## Uncharacterized protein (SAUSA300_2269) in Staphylococcus aureus

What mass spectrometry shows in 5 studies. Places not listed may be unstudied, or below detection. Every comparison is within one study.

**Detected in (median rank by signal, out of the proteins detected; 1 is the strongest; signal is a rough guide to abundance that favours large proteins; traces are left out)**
- cultured cells [rank 800 of 1900 (3 studies, 450 to 1200)]

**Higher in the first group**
- 6 µM L15 (5 h) vs DMSO — Staphylococcus aureus USA300 Lac (JE2) cells — 14-fold (n=4)
- cefazolin (16 µg/mL) vs untreated — Staphylococcus aureus USA300 JE2 cultures in BHI broth — 3.6-fold (n=3)
- growth on bovine serum vs growth on BHI — Staphylococcus aureus JE2 (MRSA) cultures grown on agar — 2.4-fold (n=5)

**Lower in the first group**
- 6 h vs 3 h of growth — cells of Staphylococcus aureus USA300 LAC grown in TSB — 3.2-fold (n=4)
- 16 h vs 3 h of growth — cells of Staphylococcus aureus USA300 LAC grown in TSB — 9.6-fold (n=4)
- growth in milk vs growth on BHI — Staphylococcus aureus JE2 (MRSA) cultures grown on agar — 2.2-fold (n=5)
- growth in milk vs growth on bovine serum — Staphylococcus aureus JE2 (MRSA) cultures grown on agar — 5.8-fold (n=5)